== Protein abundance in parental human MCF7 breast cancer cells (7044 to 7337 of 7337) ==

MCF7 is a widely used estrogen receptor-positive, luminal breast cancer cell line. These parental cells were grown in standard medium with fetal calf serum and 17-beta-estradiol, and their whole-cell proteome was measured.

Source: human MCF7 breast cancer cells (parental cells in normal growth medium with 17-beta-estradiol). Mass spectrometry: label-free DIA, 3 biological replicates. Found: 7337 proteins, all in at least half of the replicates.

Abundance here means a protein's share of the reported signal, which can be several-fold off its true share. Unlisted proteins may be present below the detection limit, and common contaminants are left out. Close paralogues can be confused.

PBX2 [P40425]: 1.2 ppm; RESF1 [Q9HCM1]: 1.2 ppm; SMIM13 [P0DJ93]: 1.2 ppm; INPP5A [Q14642]: 1.2 ppm; AMACR [Q9UHK6]: 1.2 ppm; PLXNB1 [O43157]: 1.2 ppm; SGSM3 [Q96HU1]: 1.2 ppm; FAM114A1 [Q8IWE2]: 1.2 ppm; TMEM260 [Q9NX78]: 1.2 ppm; RAB20 [Q9NX57]: 1.2 ppm; CLCN3 [P51790]: 1.2 ppm; JPH1 [Q9HDC5]: 1.2 ppm; HABP4 [Q5JVS0]: 1.2 ppm; LEF1 [Q9UJU2]: 1.2 ppm; CYP2J2 [P51589]: 1.2 ppm; CCNL2 [Q96S94]: 1.2 ppm; SERPINA10 [Q9UK55]: 1.2 ppm; BTBD1 [Q9H0C5]: 1.2 ppm.
NET1 [Q7Z628]: 1.2 ppm; JRK [O75564]: 1.2 ppm; SPTSSB [Q8NFR3]: 1.2 ppm; RDH10 [Q8IZV5]: 1.2 ppm; RBM41 [Q96IZ5]: 1.1 ppm; KLHDC10 [Q6PID8]: 1.1 ppm; ZNF335 [Q9H4Z2]: 1.1 ppm; TWSG1 [Q9GZX9]: 1.1 ppm; EME1 [Q96AY2]: 1.1 ppm; CCNE2 [O96020]: 1.1 ppm; RFWD3 [Q6PCD5]: 1.1 ppm; CDK2AP2 [O75956]: 1.1 ppm; PLD2 [O14939]: 1.1 ppm; AREL1 [O15033]: 1.1 ppm; C1GALT1C1 [Q96EU7]: 1.1 ppm; SCAND1 [P57086]: 1.1 ppm; PER1 [O15534]: 1.1 ppm; SH3BGRL2 [Q9UJC5]: 1.1 ppm.
OFD1 [O75665]: 1.1 ppm; SLC25A28 [Q96A46]: 1.1 ppm; TOB2 [Q14106]: 1.1 ppm; NINJ1 [Q92982]: 1.1 ppm; AXIN1 [O15169]: 1.1 ppm; MEGF9 [Q9H1U4]: 1.1 ppm; PLA2G12A [Q9BZM1]: 1.1 ppm; EXOG [Q9Y2C4]: 1.1 ppm; ICAM1 [P05362]: 1.1 ppm; SLC25A16 [P16260]: 1.1 ppm; TMEM127 [O75204]: 1.1 ppm; RAB28 [P51157]: 1.1 ppm; CERS4 [Q9HA82]: 1.1 ppm; PCSK1N [Q9UHG2]: 1.1 ppm; HELB [Q8NG08]: 1.1 ppm; USP25 [Q9UHP3]: 1.1 ppm; GLS2 [Q9UI32]: 1.1 ppm; IRF5 [Q13568]: 1.1 ppm.
MTFR2 [Q6P444]: 1.1 ppm; PDP2 [Q9P2J9]: 1.1 ppm; DNAJC16 [Q9Y2G8]: 1.1 ppm; EPG5 [Q9HCE0]: 1.1 ppm; CBLB [Q13191]: 1 ppm; AMN1 [Q8IY45]: 1 ppm; ASB9 [Q96DX5]: 1 ppm; WWTR1 [Q9GZV5]: 1 ppm; PRKCA [P17252]: 1 ppm; USP18 [Q9UMW8]: 1 ppm; TGFBR1 [P36897]: 1 ppm; LEPROTL1 [O95214]: 1 ppm; TIMM8B [Q9Y5J9]: 1 ppm; RNF168 [Q8IYW5]: 1 ppm; MON1A [Q86VX9]: 0.99 ppm; CENPV [Q7Z7K6]: 0.98 ppm; R3HCC1L [Q7Z5L2]: 0.97 ppm; REPS2 [Q8NFH8]: 0.97 ppm.
LARGE1 [O95461]: 0.97 ppm; LRP11 [Q86VZ4]: 0.96 ppm; PRKD3 [O94806]: 0.96 ppm; ITPR2 [Q14571]: 0.96 ppm; FUT11 [Q495W5]: 0.95 ppm; GGT7 [Q9UJ14]: 0.95 ppm; DALRD3 [Q5D0E6]: 0.95 ppm; EPHA5 [P54756]: 0.94 ppm; MAFK [O60675]: 0.94 ppm; GPAM [Q9HCL2]: 0.94 ppm; FAM133B [Q5BKY9]: 0.94 ppm; KLHL42 [Q9P2K6]: 0.93 ppm; ZFP64 [Q9NTW7]: 0.93 ppm; USP37 [Q86T82]: 0.93 ppm; NUDT7 [P0C024]: 0.92 ppm; CHN1 [P15882]: 0.92 ppm; ATP9B [O43861]: 0.92 ppm; CCNF [P41002]: 0.91 ppm.
DNAL1 [Q4LDG9]: 0.91 ppm; SPOP [O43791]: 0.91 ppm; ARL13B [Q3SXY8]: 0.91 ppm; MTARC1 [Q5VT66]: 0.89 ppm; HIPK1 [Q86Z02]: 0.89 ppm; NPR3 [P17342]: 0.89 ppm; RAP2A [P10114]: 0.89 ppm; GRTP1 [Q5TC63]: 0.89 ppm; MTG2 [Q9H4K7]: 0.88 ppm; WLS [Q5T9L3]: 0.87 ppm; RFX7 [Q2KHR2]: 0.87 ppm; FAM118B [Q9BPY3]: 0.86 ppm; TRAF5 [O00463]: 0.86 ppm; CORO2A [Q92828]: 0.86 ppm; COQ10B [Q9H8M1]: 0.85 ppm; FBXW9 [Q5XUX1]: 0.84 ppm; FASTK [Q14296]: 0.84 ppm; TULP3 [O75386]: 0.84 ppm.
NR2F2 [P24468]: 0.83 ppm; B9D1 [Q9UPM9]: 0.82 ppm; MLX [Q9UH92]: 0.82 ppm; MGRN1 [O60291]: 0.82 ppm; CPEB4 [Q17RY0]: 0.82 ppm; KLHL7 [Q8IXQ5]: 0.82 ppm; ETV6 [P41212]: 0.81 ppm; FAM219B [Q5XKK7]: 0.81 ppm; PJA2 [O43164]: 0.8 ppm; ATPSCKMT [Q6P4H8]: 0.8 ppm; CYP4F11 [Q9HBI6]: 0.8 ppm; ZFAND2B [Q8WV99]: 0.79 ppm; LCP1 [P13796]: 0.79 ppm; MLXIP [Q9HAP2]: 0.79 ppm; REXO1 [Q8N1G1]: 0.79 ppm; RASEF [Q8IZ41]: 0.78 ppm; FER [P16591]: 0.78 ppm; CNNM1 [Q9NRU3]: 0.78 ppm.
SECISBP2L [Q93073]: 0.78 ppm; PSMB9 [P28065]: 0.77 ppm; ZNF507 [Q8TCN5]: 0.77 ppm; PRKD1 [Q15139]: 0.77 ppm; CEP192 [Q8TEP8]: 0.76 ppm; PLEKHG2 [Q9H7P9]: 0.76 ppm; PRMT2 [P55345]: 0.76 ppm; MELK [Q14680]: 0.76 ppm; PTPRD [P23468]: 0.76 ppm; PKN3 [Q6P5Z2]: 0.75 ppm; RASAL2 [Q9UJF2]: 0.75 ppm; CDK19 [Q9BWU1]: 0.75 ppm; FRMD4A [Q9P2Q2]: 0.75 ppm; ANKRD13B [Q86YJ7]: 0.75 ppm; DPYSL5 [Q9BPU6]: 0.74 ppm; TTC39B [Q5VTQ0]: 0.74 ppm; STK16 [O75716]: 0.74 ppm; TRIM23 [P36406]: 0.73 ppm.
DTWD1 [Q8N5C7]: 0.73 ppm; LMBRD1 [Q9NUN5]: 0.73 ppm; KALRN [O60229]: 0.73 ppm; GTF2H2 [Q13888]: 0.73 ppm; TMEM94 [Q12767]: 0.71 ppm; BCL7A [Q4VC05]: 0.71 ppm; NUDT4B [A0A024RBG1]: 0.71 ppm; RASA3 [Q14644]: 0.71 ppm; EPHB2 [P29323]: 0.71 ppm; LIMK2 [P53671]: 0.71 ppm; CNNM2 [Q9H8M5]: 0.7 ppm; PCGF5 [Q86SE9]: 0.7 ppm; PLXNA4 [Q9HCM2]: 0.68 ppm; UBE2D3 [P61077]: 0.68 ppm; STN1 [Q9H668]: 0.67 ppm; CACHD1 [Q5VU97]: 0.67 ppm; SYNJ2 [O15056]: 0.67 ppm; EML1 [O00423]: 0.66 ppm.
CACNB4/CACNB1/CACNB2 [O00305]: 0.66 ppm; ANKRD13D [Q6ZTN6]: 0.66 ppm; EPC2 [Q52LR7]: 0.65 ppm; RNLS [Q5VYX0]: 0.65 ppm; BMPR1A [P36894]: 0.65 ppm; FAS [P25445]: 0.65 ppm; TMCO4 [Q5TGY1]: 0.65 ppm; COP1 [Q8NHY2]: 0.64 ppm; TMEM132A [Q24JP5]: 0.64 ppm; REST [Q13127]: 0.64 ppm; RBMS1 [P29558]: 0.64 ppm; GRK3 [P35626]: 0.63 ppm; CASP4 [P49662]: 0.61 ppm; ETFRF1 [Q6IPR1]: 0.61 ppm; STARD3 [Q14849]: 0.61 ppm; BTBD2 [Q9BX70]: 0.6 ppm; LYPD6B [Q8NI32]: 0.6 ppm; RETREG1 [Q9H6L5]: 0.6 ppm.
SMPD1 [P17405]: 0.6 ppm; TMCC1 [O94876]: 0.6 ppm; ZNF771 [Q7L3S4]: 0.6 ppm; SENP2 [Q9HC62]: 0.6 ppm; AGTPBP1 [Q9UPW5]: 0.59 ppm; PLEKHO2 [Q8TD55]: 0.59 ppm; TICRR [Q7Z2Z1]: 0.59 ppm; GPAT3 [Q53EU6]: 0.59 ppm; E2F8 [A0AVK6]: 0.59 ppm; HSF2 [Q03933]: 0.59 ppm; MAP3K3 [Q99759]: 0.58 ppm; ANAPC11 [Q9NYG5]: 0.58 ppm; GON4L [Q3T8J9]: 0.58 ppm; FGGY [Q96C11]: 0.58 ppm; GAS2L3 [Q86XJ1]: 0.57 ppm; ARMCX5 [Q6P1M9]: 0.57 ppm; E2F3 [O00716]: 0.57 ppm; ZNF580 [Q9UK33]: 0.57 ppm.
ZNF124 [Q15973]: 0.57 ppm; SHANK2 [Q9UPX8]: 0.57 ppm; TGFB2 [P61812]: 0.55 ppm; NFKBIL1 [Q9UBC1]: 0.55 ppm; MARCHF6 [O60337]: 0.55 ppm; PTPN18 [Q99952]: 0.55 ppm; JMJD4 [Q9H9V9]: 0.54 ppm; PLCL1 [Q15111]: 0.54 ppm; ATXN7L3 [Q14CW9]: 0.54 ppm; CADPS2 [Q86UW7]: 0.52 ppm; TFPI [P10646]: 0.52 ppm; NPTXR [O95502]: 0.51 ppm; ZDHHC9 [Q9Y397]: 0.5 ppm; SETD5 [Q9C0A6]: 0.5 ppm; FOXJ2 [Q9P0K8]: 0.49 ppm; AMOTL1 [Q8IY63]: 0.47 ppm; MGAT4A [Q9UM21]: 0.47 ppm; FAM117B [Q6P1L5]: 0.46 ppm.
EPHA2 [P29317]: 0.46 ppm; ZKSCAN8 [Q15776]: 0.46 ppm; GKAP1 [Q5VSY0]: 0.46 ppm; TRMT13 [Q9NUP7]: 0.45 ppm; BNIP3L [O60238]: 0.44 ppm; OGFRL1 [Q5TC84]: 0.44 ppm; RPS6KA6 [Q9UK32]: 0.42 ppm; BTRC [Q9Y297]: 0.42 ppm; ZNF324 [O75467]: 0.42 ppm; TMCO6 [Q96DC7]: 0.41 ppm; CIR1 [Q86X95]: 0.4 ppm; TIGD5 [Q53EQ6]: 0.4 ppm; DGCR2 [P98153]: 0.4 ppm; DDX60L [Q5H9U9]: 0.39 ppm; CASTOR1 [Q8WTX7]: 0.39 ppm; ODC1 [P11926]: 0.39 ppm; ASAP3 [Q8TDY4]: 0.39 ppm; TET2 [Q6N021]: 0.38 ppm.
NRIP1 [P48552]: 0.38 ppm; ST3GAL1 [Q11201]: 0.37 ppm; CES2 [O00748]: 0.36 ppm; ENOX2 [Q16206]: 0.35 ppm; BOK [Q9UMX3]: 0.34 ppm; BIN3 [Q9NQY0]: 0.34 ppm; CPEB2/CPEB3 [Q7Z5Q1]: 0.34 ppm; PLEKHA3 [Q9HB20]: 0.33 ppm; MUTYH [Q9UIF7]: 0.32 ppm; MBOAT2 [Q6ZWT7]: 0.31 ppm; FOXO1 [Q12778]: 0.31 ppm; OVOL1 [O14753]: 0.31 ppm; ANKRD44 [Q8N8A2]: 0.3 ppm; SMARCD3 [Q6STE5]: 0.3 ppm; SUCO [Q9UBS9]: 0.29 ppm; DPYD [Q12882]: 0.28 ppm; AZI2 [Q9H6S1]: 0.28 ppm; SLC25A33 [Q9BSK2]: 0.27 ppm.
EIF4E3 [Q8N5X7]: 0.27 ppm; LNX1 [Q8TBB1]: 0.26 ppm; ZNF623 [O75123]: 0.26 ppm; TMEM141 [Q96I45]: 0.25 ppm; EGFL7 [Q9UHF1]: 0.25 ppm; ZNF354A [O60765]: 0.25 ppm; RUBCN [Q92622]: 0.24 ppm; TSPYL2 [Q9H2G4]: 0.24 ppm; MAP4K2 [Q12851]: 0.24 ppm; LMO4 [P61968]: 0.24 ppm; SP4 [Q02446]: 0.23 ppm; GUCY1A2 [P33402]: 0.23 ppm; SFR1 [Q86XK3]: 0.23 ppm; TNRC18 [O15417]: 0.22 ppm; USP45 [Q70EL2]: 0.21 ppm; RNF6 [Q9Y252]: 0.2 ppm; MAP3K5 [Q99683]: 0.2 ppm; ZFX [P17010]: 0.19 ppm.
EFNB1 [P98172]: 0.17 ppm; LOC400499 [A0A8Q3SIG1]: 0.17 ppm; MAST2 [Q6P0Q8]: 0.17 ppm; USP20 [Q9Y2K6]: 0.17 ppm; BACH1 [O14867]: 0.15 ppm; ZNF76 [P36508]: 0.15 ppm; ZFP3 [Q96NJ6]: 0.14 ppm; PLCD1 [P51178]: 0.14 ppm; ZNF746 [Q6NUN9]: 0.13 ppm; ZNF8 [P17098]: 0.13 ppm; STARD3NL [O95772]: 0.13 ppm; FBXW8 [Q8N3Y1]: 0.11 ppm; SLC66A2 [Q8N2U9]: 0.11 ppm; NR1H2 [P55055]: 0.1 ppm; MED12L [Q86YW9]: 0.1 ppm; NME4 [O00746]: 0.1 ppm; PCBP4 [P57723]: 0.095 ppm; ELOVL6 [Q9H5J4]: 0.094 ppm.
SYK [P43405]: 0.093 ppm; SPIN2A/SPIN2B [Q99865]: 0.092 ppm; AKAP12 [Q02952]: 0.091 ppm; UBTD1 [Q9HAC8]: 0.07 ppm; TRAM2 [Q15035]: 0.068 ppm; ZNF114 [Q8NC26]: 0.000024 ppm.